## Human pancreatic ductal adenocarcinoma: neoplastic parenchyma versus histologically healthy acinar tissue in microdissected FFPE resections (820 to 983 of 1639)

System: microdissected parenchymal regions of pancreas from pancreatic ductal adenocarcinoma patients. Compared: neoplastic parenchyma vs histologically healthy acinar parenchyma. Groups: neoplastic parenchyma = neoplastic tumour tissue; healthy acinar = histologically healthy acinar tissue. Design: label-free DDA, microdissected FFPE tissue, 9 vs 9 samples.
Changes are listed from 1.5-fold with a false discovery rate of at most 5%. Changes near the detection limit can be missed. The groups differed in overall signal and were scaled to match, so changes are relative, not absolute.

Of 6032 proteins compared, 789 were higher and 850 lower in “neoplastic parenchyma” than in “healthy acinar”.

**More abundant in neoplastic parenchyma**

| Gene | Name | Factor | q |
| --- | --- | --- | --- |
| CEACAM7 | Cell adhesion molecule CEACAM7 | 2.4x | 0.007 |
| IFIT5 | Interferon-induced protein with tetratricopeptide repeats 5 | 2.4x | 0.002 |
| CASP8 | Caspase-8 | 2.4x | 0.03 |
| DDX56 | Probable ATP-dependent RNA helicase DDX56 | 2.4x | 0.004 |
| FMO5 | Flavin-containing monooxygenase 5 | 2.4x | 0.02 |
| RPS19BP1 | Active regulator of SIRT1 | 2.4x | 0.005 |
| NAPRT | Nicotinate phosphoribosyltransferase | 2.4x | 0.001 |
| SYTL4 | Synaptotagmin-like protein 4 | 2.4x | 0.03 |
| PMPCB | Mitochondrial-processing peptidase subunit beta | 2.4x | 0.006 |
| HSPH1 | Heat shock protein 105 kDa | 2.4x | 0.0002 |
| PYCARD | Apoptosis-associated speck-like protein containing a CARD | 2.4x | 0.0008 |
| KIN | DNA/RNA-binding protein KIN17 | 2.4x | 0.04 |
| TNIK | TRAF2 and NCK-interacting protein kinase | 2.4x | 0.02 |
| CGN | Cingulin | 2.4x | 5e-06 |
| BRD3 | Bromodomain-containing protein 3 | 2.4x | 0.04 |
| FILIP1L | Filamin A-interacting protein 1-like | 2.4x | 0.02 |
| FRMD8 | FERM domain-containing protein 8 | 2.4x | 0.006 |
| TRMT6 | tRNA (adenine(58)-N(1))-methyltransferase non-catalytic subunit TRM6 | 2.4x | 0.02 |
| OTULINL | Inactive ubiquitin thioesterase OTULINL | 2.4x | 0.04 |
| HSPB7 | Heat shock protein beta-7 | 2.4x | 0.03 |
| TBK1 | Serine/threonine-protein kinase TBK1 | 2.4x | 0.008 |
| SSH3 | Protein phosphatase Slingshot homolog 3 | 2.4x | 0.0007 |
| SRC | Proto-oncogene tyrosine-protein kinase Src | 2.4x | 3e-05 |
| SCO2 | Protein SCO2 homolog, mitochondrial | 2.4x | 0.006 |
| EPS8L2 | Epidermal growth factor receptor kinase substrate 8-like protein 2 | 2.4x | 4e-05 |
| DNAJB12 | DnaJ homolog subfamily B member 12 | 2.4x | 0.01 |
| CMBL | Carboxymethylenebutenolidase homolog | 2.4x | 0.005 |
| RAB11FIP1 | Rab11 family-interacting protein 1 | 2.3x | 0.002 |
| DNAJA2 | DnaJ homolog subfamily A member 2 | 2.3x | 0.0009 |
| IKBKG | NF-kappa-B essential modulator | 2.3x | 0.04 |
| SEPTIN9 | Septin-9 | 2.3x | 1e-05 |
| MYH14 | Myosin-14 | 2.3x | 0.0007 |
| GNPAT | Dihydroxyacetone phosphate acyltransferase | 2.3x | 0.006 |
| PEX11B | Peroxisomal membrane protein 11B | 2.3x | 0.001 |
| COMT | Catechol O-methyltransferase | 2.3x | 0.01 |
| CPSF2 | Cleavage and polyadenylation specificity factor subunit 2 | 2.3x | 0.004 |
| ARPP19 | cAMP-regulated phosphoprotein 19 | 2.3x | 0.03 |
| OSBPL3 | Oxysterol-binding protein-related protein 3 | 2.3x | 0.05 |
| TOMM34 | Mitochondrial import receptor subunit TOM34 | 2.3x | 0.01 |
| IGHV3-7 | Immunoglobulin heavy variable 3-7 | 2.3x | 0.04 |
| MPG | DNA-3-methyladenine glycosylase | 2.3x | 0.01 |
| USP4 | Ubiquitin carboxyl-terminal hydrolase 4 | 2.3x | 0.03 |
| TEX264 | Testis-expressed protein 264 | 2.3x | 0.01 |
| HLA-A | HLA class I histocompatibility antigen, A alpha chain | 2.3x | 0.02 |
| MAPKAPK2 | MAP kinase-activated protein kinase 2 | 2.3x | 0.008 |
| CAPG | Macrophage-capping protein | 2.3x | 4e-05 |
| ACAT2 | Acetyl-CoA acetyltransferase, cytosolic | 2.3x | 0.0002 |
| HSD17B11 | Estradiol 17-beta-dehydrogenase 11 | 2.3x | 0.0002 |
| HK1 | Hexokinase-1 | 2.3x | 2e-06 |
| YWHAZ | 14-3-3 protein zeta/delta | 2.3x | 1e-05 |
| SMARCA5 | SWI/SNF-related matrix-associated actin-dependent regulator of chromatin subfamily A member 5 | 2.3x | 2e-05 |
| ABR | Active breakpoint cluster region-related protein | 2.3x | 0.04 |
| TJP2 | Tight junction protein 2 | 2.3x | 0.0002 |
| CCN2 | CCN family member 2 | 2.3x | 0.01 |
| TAP1 | Antigen peptide transporter 1 | 2.3x | 0.0003 |
| LASP1 | LIM and SH3 domain protein 1 | 2.3x | 0.001 |
| CD2AP | CD2-associated protein | 2.3x | 0.0001 |
| RPRD1B | Regulation of nuclear pre-mRNA domain-containing protein 1B | 2.3x | 0.008 |
| NUCB1 | Nucleobindin-1 | 2.3x | 0.0002 |
| BCL2L1 | Bcl-2-like protein 1 | 2.3x | 0.009 |
| KIF3B | Kinesin-like protein KIF3B | 2.3x | 0.04 |
| CASP3 | Caspase-3 | 2.3x | 0.004 |
| RICTOR | Rapamycin-insensitive companion of mTOR | 2.3x | 0.04 |
| PGRMC1 | Membrane-associated progesterone receptor component 1 | 2.2x | 0.0003 |
| POLR2E | DNA-directed RNA polymerases I, II, and III subunit RPABC1 | 2.2x | 0.05 |
| CTTNBP2NL | CTTNBP2 N-terminal-like protein | 2.2x | 0.03 |
| LDHA | L-lactate dehydrogenase A chain | 2.2x | 1e-07 |
| PCDH1 | Protocadherin-1 | 2.2x | 0.004 |
| HNRNPF | Heterogeneous nuclear ribonucleoprotein F | 2.2x | 0.0006 |
| ATP9A | Probable phospholipid-transporting ATPase IIA | 2.2x | 0.0006 |
| NMES1 | Normal mucosa of esophagus-specific gene 1 protein | 2.2x | 0.004 |
| WDFY1 | WD repeat and FYVE domain-containing protein 1 | 2.2x | 0.003 |
| CFL1 | Cofilin-1 | 2.2x | 0.0004 |
| SNRPF | Small nuclear ribonucleoprotein F | 2.2x | 0.0006 |
| SH3KBP1 | SH3 domain-containing kinase-binding protein 1 | 2.2x | 0.007 |
| BAZ2A | Bromodomain adjacent to zinc finger domain protein 2A | 2.2x | 0.04 |
| LTF | Lactotransferrin | 2.2x | 0.03 |
| HSD17B2 | 17-beta-hydroxysteroid dehydrogenase type 2 | 2.2x | 0.002 |
| BAZ1B | Tyrosine-protein kinase BAZ1B | 2.2x | 0.005 |
| SNX7 | Sorting nexin-7 | 2.2x | 0.001 |
| STING1 | Stimulator of interferon genes protein | 2.2x | 0.01 |
| RAB25 | Ras-related protein Rab-25 | 2.2x | 0.003 |

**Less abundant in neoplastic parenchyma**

| Symbol | Protein name | Factor | q |
| --- | --- | --- | --- |
| IGLV3-10 | Immunoglobulin lambda variable 3-10 | 2.5x | 0.01 |
| CBR4 | 3-oxoacyl-[acyl-carrier-protein] reductase | 2.5x | 0.01 |
| SLMAP | Sarcolemmal membrane-associated protein | 2.5x | 0.001 |
| SPCS3 | Signal peptidase complex subunit 3 | 2.5x | 8e-05 |
| SCD5 | Stearoyl-CoA desaturase 5 | 2.5x | 0.004 |
| MFGE8 | Lactadherin | 2.5x | 0.004 |
| SWAP70 | Switch-associated protein 70 | 2.5x | 0.0003 |
| RAP1GAP | Rap1 GTPase-activating protein 1 | 2.5x | 0.007 |
| HSPA5 | Endoplasmic reticulum chaperone BiP | 2.5x | 0.0001 |
| HSPA4L | Heat shock 70 kDa protein 4L | 2.5x | 0.004 |
| RPS20 | Small ribosomal subunit protein uS10 | 2.5x | 6e-07 |
| PIK3AP1 | Phosphoinositide 3-kinase adapter protein 1 | 2.5x | 0.002 |
| RPL10A | Large ribosomal subunit protein uL1 | 2.5x | 1e-06 |
| TCEA3 | Transcription elongation factor A protein 3 | 2.5x | 0.006 |
| CCDC9 | Coiled-coil domain-containing protein 9 | 2.5x | 0.004 |
| CFI | Complement factor I | 2.5x | 0.001 |
| RDX | Radixin | 2.5x | 0.0004 |
| RPL11 | Large ribosomal subunit protein uL5 | 2.5x | 0.007 |
| H2AC6 | Histone H2A type 1-C | 2.5x | 0.03 |
| RPL26 | Large ribosomal subunit protein uL24 | 2.5x | 2e-05 |
| NTN3 | Netrin-3 | 2.4x | 8e-05 |
| EML5 | Echinoderm microtubule-associated protein-like 5 | 2.4x | 3e-06 |
| CEP170B | Centrosomal protein of 170 kDa protein B | 2.4x | 0.005 |
| RPL4 | Large ribosomal subunit protein uL4 | 2.4x | 2e-07 |
| RUFY2 | RUN and FYVE domain-containing protein 2 | 2.4x | 0.005 |
| RPL3 | Large ribosomal subunit protein uL3 | 2.4x | 1e-06 |
| RPL21 | Large ribosomal subunit protein eL21 | 2.4x | 9e-07 |
| FUNDC2 | FUN14 domain-containing protein 2 | 2.4x | 0.0009 |
| TTR | Transthyretin | 2.4x | 0.003 |
| IDH2 | Isocitrate dehydrogenase [NADP], mitochondrial | 2.4x | 4e-06 |
| ADH5 | Alcohol dehydrogenase class-3 | 2.4x | 0.0005 |
| PCM1 | Pericentriolar material 1 protein | 2.4x | 0.001 |
| EIF2B3 | Translation initiation factor eIF2B subunit gamma | 2.4x | 0.004 |
| WNK2 | Serine/threonine-protein kinase WNK2 | 2.4x | 0.008 |
| TATDN1 | Deoxyribonuclease TATDN1 | 2.4x | 0.0003 |
| CDH11 | Cadherin-11 | 2.4x | 0.002 |
| EIF3I | Eukaryotic translation initiation factor 3 subunit I | 2.4x | 3e-05 |
| RPL35 | Large ribosomal subunit protein uL29 | 2.4x | 9e-07 |
| COQ6 | Ubiquinone biosynthesis monooxygenase COQ6, mitochondrial | 2.4x | 0.03 |
| VWA2 | von Willebrand factor A domain-containing protein 2 | 2.4x | 0.03 |
| RPL27 | Large ribosomal subunit protein eL27 | 2.4x | 0.0001 |
| SLC37A4 | Glucose-6-phosphate exchanger SLC37A4 | 2.4x | 0.03 |
| PITHD1 | PITH domain-containing protein 1 | 2.4x | 0.002 |
| RPS15A | Small ribosomal subunit protein uS8 | 2.4x | 0.0002 |
| CNRIP1 | CB1 cannabinoid receptor-interacting protein 1 | 2.4x | 0.02 |
| FKBP3 | Peptidyl-prolyl cis-trans isomerase FKBP3 | 2.3x | 6e-05 |
| DPM1 | Dolichol-phosphate mannosyltransferase subunit 1 | 2.3x | 0.0001 |
| NFXL1 | NF-X1-type zinc finger protein NFXL1 | 2.3x | 0.03 |
| HBS1L | HBS1-like protein | 2.3x | 0.02 |
| HINT2 | Adenosine 5'-monophosphoramidase HINT2 | 2.3x | 0.0001 |
| RACK1 | Small ribosomal subunit protein RACK1 | 2.3x | 6e-06 |
| DYSF | Dysferlin | 2.3x | 0.02 |
| PABPC1L | Polyadenylate-binding protein 1-like | 2.3x | 0.04 |
| SERPINB2 | Plasminogen activator inhibitor 2 | 2.3x | 0.04 |
| EEA1 | Early endosome antigen 1 | 2.3x | 0.02 |
| SERPINA4 | Kallistatin | 2.3x | 1e-06 |
| LGALSL | Galectin-related protein | 2.3x | 0.03 |
| MCAM | Cell surface glycoprotein MUC18 | 2.3x | 0.02 |
| PBX3 | Pre-B-cell leukemia transcription factor 3 | 2.3x | 0.03 |
| MEIS1 | Homeobox protein Meis1 | 2.3x | 0.04 |
| EEF1D | Elongation factor 1-delta | 2.3x | 0.0001 |
| FKBP1A | Peptidyl-prolyl cis-trans isomerase FKBP1A | 2.3x | 0.001 |
| BCL10 | B-cell lymphoma/leukemia 10 | 2.3x | 0.02 |
| XPNPEP1 | Xaa-Pro aminopeptidase 1 | 2.3x | 4e-07 |
| HBB | Hemoglobin subunit beta | 2.3x | 0.009 |
| NXN | Nucleoredoxin | 2.3x | 0.01 |
| XPNPEP3 | Xaa-Pro aminopeptidase 3 | 2.3x | 0.04 |
| GCDH | Glutaryl-CoA dehydrogenase, mitochondrial | 2.3x | 0.005 |
| PCCB | Propionyl-CoA carboxylase beta chain, mitochondrial | 2.3x | 0.0002 |
| TMOD1 | Tropomodulin-1 | 2.3x | 0.008 |
| ADA2 | Adenosine deaminase 2 | 2.3x | 0.03 |
| SCFD1 | Sec1 family domain-containing protein 1 | 2.3x | 0.0006 |
| CTH | Cystathionine gamma-lyase | 2.3x | 0.01 |
| GRHPR | Glyoxylate reductase/hydroxypyruvate reductase | 2.3x | 0.0002 |
| RPL37A | Large ribosomal subunit protein eL43 | 2.3x | 0.004 |
| PLPBP | Pyridoxal phosphate homeostasis protein | 2.3x | 0.001 |
| LTBP1 | Latent-transforming growth factor beta-binding protein 1 | 2.3x | 0.03 |
| MLEC | Malectin | 2.3x | 0.0002 |
| ABHD10 | Palmitoyl-protein thioesterase ABHD10, mitochondrial | 2.3x | 0.0004 |
| RPL23A | Large ribosomal subunit protein uL23 | 2.3x | 2e-05 |
| RPL34 | Large ribosomal subunit protein eL34 | 2.3x | 4e-06 |
| RPS23 | Small ribosomal subunit protein uS12 | 2.3x | 0.0001 |